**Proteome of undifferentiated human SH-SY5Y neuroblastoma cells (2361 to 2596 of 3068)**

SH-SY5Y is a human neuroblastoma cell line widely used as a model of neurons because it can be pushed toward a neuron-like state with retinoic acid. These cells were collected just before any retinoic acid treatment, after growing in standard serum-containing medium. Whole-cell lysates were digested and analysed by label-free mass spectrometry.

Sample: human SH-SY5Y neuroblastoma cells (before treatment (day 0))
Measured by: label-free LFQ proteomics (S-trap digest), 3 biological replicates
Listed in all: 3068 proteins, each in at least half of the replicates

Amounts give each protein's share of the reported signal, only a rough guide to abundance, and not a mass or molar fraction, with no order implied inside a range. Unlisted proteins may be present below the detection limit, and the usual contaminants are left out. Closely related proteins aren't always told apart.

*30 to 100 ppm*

| gene name | protein id | protein name |
| --- | --- | --- |
| AAR2 | Q9Y312 | Protein AAR2 homolog |
| AATF | Q9NY61 | Protein AATF |
| ABHD12 | Q8N2K0 | Lysophosphatidylserine lipase ABHD12 |
| ABRAXAS2 | Q15018 | BRISC complex subunit Abraxas 2 |
| ACACA | Q13085 | Acetyl-CoA carboxylase 1 |
| ACADSB | P45954 | Short/branched chain specific acyl-CoA dehydrogenase, mitochondrial |
| ACTR1B | P42025 | Beta-centractin |
| ADAM22 | Q9P0K1 | Disintegrin and metalloproteinase domain-containing protein 22 |
| ADISSP | Q9GZN8 | Adipose-secreted signaling protein |
| ADPGK | Q9BRR6 | ADP-dependent glucokinase |
| AFDN | P55196 | Afadin |
| AGAP3 | Q96P47 | Arf-GAP with GTPase, ANK repeat and PH domain-containing protein 3 |
| AHCYL1 | O43865 | S-adenosylhomocysteine hydrolase-like protein 1 |
| AK4 | P27144 | Adenylate kinase 4, mitochondrial |
| ANAPC7 | Q9UJX3 | Anaphase-promoting complex subunit 7 |
| ANKRD17 | O75179 | Ankyrin repeat domain-containing protein 17 |
| ANKRD44 | Q8N8A2 | Serine/threonine-protein phosphatase 6 regulatory ankyrin repeat subunit B |
| AP1S1/AP1S2 | P61966 | AP-1 complex subunit sigma-1A |
| ARAP3 | Q8WWN8 | Arf-GAP with Rho-GAP domain, ANK repeat and PH domain-containing protein 3 |
| ARF6 | P62330 | ADP-ribosylation factor 6 |
| ARIH1 | Q9Y4X5 | E3 ubiquitin-protein ligase ARIH1 |
| ARL1 | P40616 | ADP-ribosylation factor-like protein 1 |
| ARL6IP5 | O75915 | PRA1 family protein 3 |
| ASH2L | Q9UBL3 | Set1/Ash2 histone methyltransferase complex subunit ASH2 |
| ATP6AP1 | Q15904 | V-type proton ATPase subunit S1 |
| ATP6V1F | Q16864 | V-type proton ATPase subunit F |
| BMS1 | Q14692 | Ribosome biogenesis protein BMS1 homolog |
| BRAT1 | Q6PJG6 | Integrator complex assembly factor BRAT1 |
| BRD4 | O60885 | Bromodomain-containing protein 4 |
| CACNA2D1 | P54289 | Voltage-dependent calcium channel subunit alpha-2/delta-1 |
| CDC16 | Q13042 | Cell division cycle protein 16 homolog |
| CEP44 | Q9C0F1 | Centrosomal protein of 44 kDa |
| CHD1L | Q86WJ1 | Chromodomain-helicase-DNA-binding protein 1-like |
| CIAO1 | O76071 | Probable cytosolic iron-sulfur protein assembly protein CIAO1 |
| CLPTM1L | Q96KA5 | Lipid scramblase CLPTM1L |
| CMBL | Q96DG6 | Carboxymethylenebutenolidase homolog |
| CMTR1 | Q8N1G2 | Cap-specific mRNA (nucleoside-2'-O-)-methyltransferase 1 |
| CNOT7 | Q9UIV1 | CCR4-NOT transcription complex subunit 7 |
| COMMD2 | Q86X83 | COMM domain-containing protein 2 |
| COMT | P21964 | Catechol O-methyltransferase |
| COPS7A | Q9UBW8 | COP9 signalosome complex subunit 7a |
| COX15 | Q7KZN9 | Heme A synthase COX15 |
| CPE | P16870 | Carboxypeptidase E |
| CRLF3 | Q8IUI8 | Cytokine receptor-like factor 3 |
| CRYZL1 | O95825 | Quinone oxidoreductase-like protein 1 |
| CUL4A | Q13619 | Cullin-4A |
| CUL5 | Q93034 | Cullin-5 |
| CYP51A1 | Q16850 | Lanosterol 14-alpha demethylase |
| DBT | P11182 | Lipoamide acyltransferase component of branched-chain alpha-keto acid dehydrogenase complex, mitochondrial |
| DCUN1D5/DCUN1D4 | Q9BTE7 | DCN1-like protein 5 |
| DDX27 | Q96GQ7 | Probable ATP-dependent RNA helicase DDX27 |
| DDX49 | Q9Y6V7 | Probable ATP-dependent RNA helicase DDX49 |
| DDX52 | Q9Y2R4 | Probable ATP-dependent RNA helicase DDX52 |
| DDX56 | Q9NY93 | Probable ATP-dependent RNA helicase DDX56 |
| DHCR7 | Q9UBM7 | 7-dehydrocholesterol reductase |
| DHX16 | O60231 | Pre-mRNA-splicing factor ATP-dependent RNA helicase DHX16 |
| DNAAF10 | Q96MX6 | Dynein axonemal assembly factor 10 |
| DNAAF5 | Q86Y56 | Dynein axonemal assembly factor 5 |
| DNM3 | Q9UQ16 | Dynamin-3 |
| DUSP3 | P51452 | Dual specificity protein phosphatase 3 |
| EED | O75530 | Polycomb protein EED |
| EIF2B3 | Q9NR50 | Translation initiation factor eIF2B subunit gamma |
| EIF4G3 | O43432 | Eukaryotic translation initiation factor 4 gamma 3 |
| ELAVL2 | Q12926 | ELAV-like protein 2 |
| ENDOG | Q14249 | Endonuclease G, mitochondrial |
| ENO3 | P13929 | Beta-enolase |
| EPHX1 | P07099 | Epoxide hydrolase 1 |
| EPS15L1 | Q9UBC2 | Epidermal growth factor receptor substrate 15-like 1 |
| ERC1/ERC2 | Q8IUD2 | ELKS/Rab6-interacting/CAST family member 1 |
| EXOC4 | Q96A65 | Exocyst complex component 4 |
| EXOC8 | Q8IYI6 | Exocyst complex component 8 |
| FAM114A2 | Q9NRY5 | Protein FAM114A2 |
| FNTA | P49354 | Protein farnesyltransferase/geranylgeranyltransferase type-1 subunit alpha |
| FOXRED1 | Q96CU9 | FAD-dependent oxidoreductase domain-containing protein 1 |
| GALE | Q14376 | UDP-glucose 4-epimerase |
| GALK1 | P51570 | Galactokinase |
| GATAD2A | Q86YP4 | Transcriptional repressor p66-alpha |
| GCLC | P48506 | Glutamate--cysteine ligase catalytic subunit |
| GDAP1L1 | Q96MZ0 | Ganglioside-induced differentiation-associated protein 1-like 1 |
| GHITM | Q9H3K2 | Growth hormone-inducible transmembrane protein |
| GINS3 | Q9BRX5 | DNA replication complex GINS protein PSF3 |
| GLDC | P23378 | Glycine dehydrogenase (decarboxylating), mitochondrial |
| GMPR2/GMPR | Q9P2T1 | GMP reductase 2 |
| GNE | Q9Y223 | Bifunctional UDP-N-acetylglucosamine 2-epimerase/N-acetylmannosamine kinase |
| GNL2 | Q13823 | Nucleolar GTP-binding protein 2 |
| GNS | P15586 | N-acetylglucosamine-6-sulfatase |
| GPN1 | Q9HCN4 | GPN-loop GTPase 1 |
| GRIPAP1 | Q4V328 | GRIP1-associated protein 1 |
| HAUS8 | Q9BT25 | HAUS augmin-like complex subunit 8 |
| HSDL2 | Q6YN16 | Hydroxysteroid dehydrogenase-like protein 2 |
| HSPA4L | O95757 | Heat shock 70 kDa protein 4L |
| IFT25 | Q9Y547 | Intraflagellar transport protein 25 homolog |
| ILK | Q13418 | Scaffold protein ILK |
| INTS9 | Q9NV88 | Integrator complex subunit 9 |
| IRF2BPL | Q9H1B7 | Probable E3 ubiquitin-protein ligase IRF2BPL |
| ISOC2 | Q96AB3 | Isochorismatase domain-containing protein 2 |
| JUP | P14923 | Junction plakoglobin |
| KIF22 | Q14807 | Kinesin-like protein KIF22 |
| KLC2 | Q9H0B6 | Kinesin light chain 2 |
| KNTC1 | P50748 | Kinetochore-associated protein 1 |
| KRR1 | Q13601 | KRR1 small subunit processome component homolog |
| LDB1/LDB2 | Q86U70 | LIM domain-binding protein 1 |
| LGALS3BP | Q08380 | Galectin-3-binding protein |
| LIX1L | Q8IVB5 | LIX1-like protein |
| LNPK | Q9C0E8 | Endoplasmic reticulum junction formation protein lunapark |
| LPIN1/LPIN2 | Q14693 | Phosphatidate phosphatase LPIN1 |
| LRRFIP1 | Q32MZ4 | Leucine-rich repeat flightless-interacting protein 1 |
| LSM1 | O15116 | U6 snRNA-associated Sm-like protein LSm1 |
| LSM5 | Q9Y4Y9 | U6 snRNA-associated Sm-like protein LSm5 |
| LTN1 | O94822 | E3 ubiquitin-protein ligase listerin |
| LYPLAL1 | Q5VWZ2 | Lysophospholipase-like protein 1 |
| LZIC | Q8WZA0 | Protein LZIC |
| MAD1L1 | Q9Y6D9 | Mitotic spindle assembly checkpoint protein MAD1 |
| MAGT1 | Q9H0U3 | Dolichyl-diphosphooligosaccharide--protein glycosyltransferase subunit MAGT1 |
| MAP1A | P78559 | Microtubule-associated protein 1A |
| MAP2K4 | P45985 | Dual specificity mitogen-activated protein kinase kinase 4 |
| MAP7D1 | Q3KQU3 | MAP7 domain-containing protein 1 |
| MAPK8IP3 | Q9UPT6 | C-Jun-amino-terminal kinase-interacting protein 3 |
| MRI1 | Q9BV20 | Methylthioribose-1-phosphate isomerase |
| MRPL51 | Q4U2R6 | Large ribosomal subunit protein mL51 |
| MRPS9 | P82933 | Small ribosomal subunit protein uS9m |
| MTOR | P42345 | Serine/threonine-protein kinase mTOR |
| MYL6B | P14649 | Myosin light chain 6B |
| MYO5A | Q9Y4I1 | Unconventional myosin-Va |
| NAPB | Q9H115 | Beta-soluble NSF attachment protein |
| NCAPH2 | Q6IBW4 | Condensin-2 complex subunit H2 |
| NCSTN | Q92542 | Nicastrin |
| NDUFA11 | Q86Y39 | NADH dehydrogenase [ubiquinone] 1 alpha subcomplex subunit 11 |
| NELFCD | Q8IXH7 | Negative elongation factor C/D |
| NOP16 | Q9Y3C1 | Nucleolar protein 16 |
| NRDC | O43847 | Nardilysin |
| NRM | Q8IXM6 | Nurim |
| NSDHL | Q15738 | Sterol-4-alpha-carboxylate 3-dehydrogenase, decarboxylating |
| NT5C1A | Q9BXI3 | Cytosolic 5'-nucleotidase 1A |
| NT5DC1 | Q5TFE4 | 5'-nucleotidase domain-containing protein 1 |
| NTPCR | Q9BSD7 | Cancer-related nucleoside-triphosphatase |
| NUDCD2 | Q8WVJ2 | NudC domain-containing protein 2 |
| NXN | Q6DKJ4 | Nucleoredoxin |
| OGFOD1 | Q8N543 | Prolyl 3-hydroxylase OGFOD1 |
| ORC4 | O43929 | Origin recognition complex subunit 4 |
| ORC5 | O43913 | Origin recognition complex subunit 5 |
| OSBPL9 | Q96SU4 | Oxysterol-binding protein-related protein 9 |
| PAF1 | Q8N7H5 | RNA polymerase II-associated factor 1 homolog |
| PAK1IP1 | Q9NWT1 | p21-activated protein kinase-interacting protein 1 |
| PCBP3 | P57721 | Poly(rC)-binding protein 3 |
| PCID2 | Q5JVF3 | PCI domain-containing protein 2 |
| PFDN4 | Q9NQP4 | Prefoldin subunit 4 |
| PIP4K2B | P78356 | Phosphatidylinositol 5-phosphate 4-kinase type-2 beta |
| PIR | O00625 | Pirin |
| PKN1/PKN3 | Q16512 | Serine/threonine-protein kinase N1 |
| PLS3 | P13797 | Plastin-3 |
| PLXNA2/PLXNA3 | O75051 | Plexin-A2 |
| POGLUT1 | Q8NBL1 | Protein O-glucosyltransferase 1 |
| POGLUT2 | Q6UW63 | Protein O-glucosyltransferase 2 |
| POLA2 | Q14181 | DNA polymerase alpha subunit B |
| POLR3C | Q9BUI4 | DNA-directed RNA polymerase III subunit RPC3 |
| PPAN | Q9NQ55 | Suppressor of SWI4 1 homolog |
| PPM1F | P49593 | Protein phosphatase 1F |
| PPP2R5C | Q13362 | Serine/threonine-protein phosphatase 2A 56 kDa regulatory subunit gamma isoform |
| PRC1 | O43663 | Protein regulator of cytokinesis 1 |
| PREB | Q9HCU5 | Guanine nucleotide-exchange factor SEC12 |
| PRIM2 | P49643 | DNA primase large subunit |
| PRKAG1/PRKAG2 | P54619 | 5'-AMP-activated protein kinase subunit gamma-1 |
| PROX1 | Q92786 | Prospero homeobox protein 1 |
| PRP4K | Q13523 | Serine/threonine-protein kinase PRP4 homolog |
| PRRC1 | Q96M27 | Protein PRRC1 |
| PRUNE1 | Q86TP1 | Exopolyphosphatase PRUNE1 |
| PSMG3 | Q9BT73 | Proteasome assembly chaperone 3 |
| PUM2 | Q8TB72 | Pumilio homolog 2 |
| PURA | Q00577 | Transcriptional activator protein Pur-alpha |
| QNG1 | Q5T6V5 | Queuosine 5'-phosphate N-glycosylase/hydrolase |
| RAB5B | P61020 | Ras-related protein Rab-5B |
| RAP2C | Q9Y3L5 | Ras-related protein Rap-2c |
| RBBP9 | O75884 | Serine hydrolase RBBP9 |
| RBM26 | Q5T8P6 | RNA-binding protein 26 |
| RBM27 | Q9P2N5 | RNA-binding protein 27 |
| RCOR2 | Q8IZ40 | REST corepressor 2 |
| RELA | Q04206 | Transcription factor p65 |
| RHOG | P84095 | Rho-related GTP-binding protein RhoG |
| RNF2 | Q99496 | E3 ubiquitin-protein ligase RING2 |
| RPE/RPEL1 | Q96AT9 | Ribulose-phosphate 3-epimerase |
| RPRD2 | Q5VT52 | Regulation of nuclear pre-mRNA domain-containing protein 2 |
| RRP1 | P56182 | Ribosomal RNA processing protein 1 homolog A |
| SAAL1 | Q96ER3 | Protein SAAL1 |
| SAMHD1 | Q9Y3Z3 | Deoxynucleoside triphosphate triphosphohydrolase SAMHD1 |
| SCAF1 | Q9H7N4 | Splicing factor, arginine/serine-rich 19 |
| SCRN3 | Q0VDG4 | Secernin-3 |
| SELENOI | Q9C0D9 | Ethanolaminephosphotransferase 1 |
| SIGMAR1 | Q99720 | Sigma non-opioid intracellular receptor 1 |
| SLC25A15 | Q9Y619 | Mitochondrial ornithine transporter 1 |
| SLC4A1AP | Q9BWU0 | Kanadaptin |
| SNF8 | Q96H20 | Vacuolar-sorting protein SNF8 |
| SNX4 | O95219 | Sorting nexin-4 |
| SREK1 | Q8WXA9 | Splicing regulatory glutamine/lysine-rich protein 1 |
| SRGAP2/SRGAP2B/SRGAP2C/… | O75044 | SLIT-ROBO Rho GTPase-activating protein 2 |
| SRP19 | P09132 | Signal recognition particle 19 kDa protein |
| SRPK1 | Q96SB4 | SRSF protein kinase 1 |
| STK39 | Q9UEW8 | STE20/SPS1-related proline-alanine-rich protein kinase |
| STT3B | Q8TCJ2 | Dolichyl-diphosphooligosaccharide--protein glycosyltransferase subunit STT3B |
| SUMF2 | Q8NBJ7 | Inactive C-alpha-formylglycine-generating enzyme 2 |
| SV2A | Q7L0J3 | Synaptic vesicle glycoprotein 2A |
| TAOK1/TAOK3 | Q7L7X3 | Serine/threonine-protein kinase TAO1 |
| TELO2 | Q9Y4R8 | Telomere length regulation protein TEL2 homolog |
| TIGAR | Q9NQ88 | Fructose-2,6-bisphosphatase TIGAR |
| TIMELESS | Q9UNS1 | Protein timeless homolog |
| TIMM23/TIMM23B | O14925 | Mitochondrial import inner membrane translocase subunit Tim23 |
| TMEM11 | P17152 | Transmembrane protein 11, mitochondrial |
| TMEM214 | Q6NUQ4 | Transmembrane protein 214 |
| TMT1A | Q9H8H3 | Thiol S-methyltransferase TMT1A |
| TMX4 | Q9H1E5 | Thioredoxin-related transmembrane protein 4 |
| TOLLIP | Q9H0E2 | Toll-interacting protein |
| TOR1A | O14656 | Torsin-1A |
| TP53RK | Q96S44 | EKC/KEOPS complex subunit TP53RK |
| TRIM33 | Q9UPN9 | E3 ubiquitin-protein ligase TRIM33 |
| TRIO | O75962 | Triple functional domain protein |
| TRMT1L | Q7Z2T5 | tRNA (guanine(27)-N(2))-dimethyltransferase |
| UBE2H | P62256 | Ubiquitin-conjugating enzyme E2 H |
| UBE3C | Q15386 | Ubiquitin-protein ligase E3C |
| UCHL3 | P15374 | Ubiquitin carboxyl-terminal hydrolase isozyme L3 |
| UFM1 | P61960 | Ubiquitin-fold modifier 1 |
| UNC45A | Q9H3U1 | Protein unc-45 homolog A |
| UQCC1 | Q9NVA1 | Ubiquinol-cytochrome c reductase complex assembly factor 1 |
| USP11 | P51784 | Ubiquitin carboxyl-terminal hydrolase 11 |
| UTP6 | Q9NYH9 | U3 small nucleolar RNA-associated protein 6 homolog |
| VAMP7 | P51809 | Vesicle-associated membrane protein 7 |
| VAT1L | Q9HCJ6 | Synaptic vesicle membrane protein VAT-1 homolog-like |
| VAV2 | P52735 | Guanine nucleotide exchange factor VAV2 |
| VIRMA | Q69YN4 | Protein virilizer homolog |
| VKORC1L1 | Q8N0U8 | Vitamin K epoxide reductase complex subunit 1-like protein 1 |
| VPS26B | Q4G0F5 | Vacuolar protein sorting-associated protein 26B |
| WDR26 | Q9H7D7 | WD repeat-containing protein 26 |
| WDR48 | Q8TAF3 | WD repeat-containing protein 48 |
| WDR75 | Q8IWA0 | WD repeat-containing protein 75 |
| WIZ | O95785 | Protein Wiz |
| YTHDF3 | Q7Z739 | YTH domain-containing family protein 3 |
| ZC3HC1 | Q86WB0 | Zinc finger C3HC-type protein 1 |